Title: Oryza sativa Germin-like protein 3-7 (GER7)

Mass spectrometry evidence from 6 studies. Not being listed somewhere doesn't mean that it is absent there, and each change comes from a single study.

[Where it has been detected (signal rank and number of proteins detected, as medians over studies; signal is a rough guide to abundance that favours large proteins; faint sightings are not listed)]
- seed; no. 950 of 6000 (1 study)
- leaf; no. 1500 of 7500 (5 studies, 930 to 6200)
- seedling; no. 1100 of 4200 (1 study)
- leaf (Oryza sativa with Magnaporthe oryzae); no. 910 of 2300 (1 study)